**Cricetulus griseus Mars1, Methionine--tRNA ligase, cytoplasmic**

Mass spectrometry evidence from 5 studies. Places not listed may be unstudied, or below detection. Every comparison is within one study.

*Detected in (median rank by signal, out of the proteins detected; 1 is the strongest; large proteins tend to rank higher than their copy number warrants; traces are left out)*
• CHO-K1 cells | #500 of 3700 (4 studies, 160 to 630)
• CHO-K1GS cells | #840 of 4700 (1 study)
• CHO cells | #780 of 1100 (1 study)